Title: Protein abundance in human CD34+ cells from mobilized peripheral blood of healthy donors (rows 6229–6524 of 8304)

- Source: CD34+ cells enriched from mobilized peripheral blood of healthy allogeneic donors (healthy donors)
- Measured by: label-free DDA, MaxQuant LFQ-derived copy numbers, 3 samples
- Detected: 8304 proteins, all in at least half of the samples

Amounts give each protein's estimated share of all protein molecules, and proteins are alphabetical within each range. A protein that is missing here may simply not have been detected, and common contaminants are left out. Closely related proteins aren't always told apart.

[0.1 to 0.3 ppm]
- ABTB3
- ADAM8
- AFF1
- AGAP3
- AGMAT
- AGTPBP1
- AK8
- AKAP11
- AKT3
- ALG11
- AMACR
- ANKRD10
- ANKRD22
- AP3S2
- AP4B1
- AP5M1
- APLF
- APOB
- ARHGAP26
- ARHGAP5
- ARMCX6
- ASNS
- ATG2B
- ATP11B
- BAALC
- BCAM
- BLNK
- BNIP2
- C15orf39
- C17orf100
- C18orf21
- C3orf33
- C9orf40
- C9orf72
- CABLES1
- CACNB2
- CALCOCO2
- CARD6
- CASP9
- CASTOR2
- CCDC102A
- CCNC
- CDC37L1
- CENATAC
- CENPU
- CEP44
- CEP83
- CEP89
- CFAP45
- CFB
- CGREF1
- COL4A6
- COPRS
- CPT1B
- CPTP
- CRACD
- CRACR2A
- CXXC5
- CYP2U1
- DAPK3
- DENND1B
- DENND2D
- DHCR24
- DHRS13
- DHRSX
- DMTN
- DMXL1
- DNM1
- DUSP1
- DVL2
- DYM
- ECM1
- EEF2K
- EHBP1
- EPHB2
- ESCO1
- ESRRA
- FAIM
- FAM168A
- FAM177A1
- FAM3A
- FAS
- FASTKD1
- FBXO28
- FBXO44
- FCGR2A
- FGD5
- FIG4
- FLCN
- FOXO1
- FPGS
- FRMD8
- FYCO1
- GCAT
- GCC1
- GIGYF1
- GOLGA4
- GOLGA8O
- GPCPD1
- GPR108
- GRAMD1C
- GSTCD
- GTF3A
- GXYLT1
- HAUS6
- HAVCR2
- HDAC10
- HDAC5
- HKDC1
- HOMEZ
- HOXB4
- HPDL
- HPS3
- HRAS
- IFT140
- IFT52
- IFT81
- INO80B
- IQSEC1
- ITGB3BP
- ITM2B
- KAT6A
- KATNAL1
- KCNN4
- KCTD15
- KDM5A
- KIAA1191
- KIF1B
- KIF27
- KIF5C
- KLF16
- KMT2D
- LIG4
- LILRB3
- LIMCH1
- LLGL1
- LRRC58
- LRRC8D
- MACO1
- MAGED1
- MAP3K6
- MAPK13
- MBNL3
- MDM1
- MECOM
- MEFV
- MGA
- MINDY1
- MITF
- MLXIP
- MMS22L
- MROH2B
- MSL3B
- MSMO1
- MTARC1
- MTG2
- MTNAP1
- MTRF1
- MYO1B
- NAGPA
- NCALD
- NCAPH2
- NCKIPSD
- NDUFAF6
- NEK3
- NF2
- NLRC3
- NPL
- NPRL2
- NSD3
- ORAI1
- OTC
- PACS2
- PCMTD2
- PDCD2
- PEX1
- PEX6
- PFKFB4
- PIGQ
- PIK3C2B
- PIK3CB
- PLSCR3
- PLXDC2
- PLXNC1
- PMS2CL
- POLI
- PRDM10
- PRG4
- PRR12
- PSMC3IP
- PSMG4
- PWWP2A
- QSOX2
- RAB33B
- RASEF
- RASGRP4
- RBM38
- RELB
- RELCH
- RERE
- RIC1
- RILP
- RMI1
- RNF41
- RPS6KA2
- RPS6KC1
- RSAD1
- RTN2
- SDF4
- SENP6
- SFR1
- SHKBP1
- SIL1
- SIN3B
- SLC12A6
- SLC12A7
- SLC15A4
- SLC25A51
- SLC30A5
- SLC35A3
- SLC66A3
- SLC67A1
- SLC9A6
- SMARCA1
- SMG7
- SMPD2
- SNX4
- SP2
- SPATS2L
- SRGAP2
- SRXN1
- STEAP3
- SUPT20H
- SYNJ2
- TADA1
- TAF1
- TAF13
- TAF3
- TAF5L
- TANK
- TCEA2
- TDRD5
- TDRD7
- TERF1
- TFEB
- TFEC
- THY1
- TIMELESS
- TLR8
- TMEM106A
- TMEM120A
- TMEM260
- TMEM68
- TMF1
- TONSL
- TPST2
- TRAF3IP1
- TRANK1
- TRIM3
- TRIM5
- TRMU
- TSC1
- TSC22D2
- TSPAN14
- TSPAN31
- TTC39C
- TTPAL
- TUT1
- TWNK
- UBN1
- UXS1
- VGLL4
- WASF1
- WASH6P
- WDR35
- WDR73
- WDTC1
- WEE1
- WHR1
- YEATS2
- ZBTB1
- ZBTB33
- ZBTB40
- ZBTB48
- ZBTB7A
- ZC3H8
- ZHX2
- ZKSCAN4
- ZNF219
- ZNF227
- ZNF385A
- ZNF519
- ZNF544
- ZNF627
- ZNF654
- ZNF667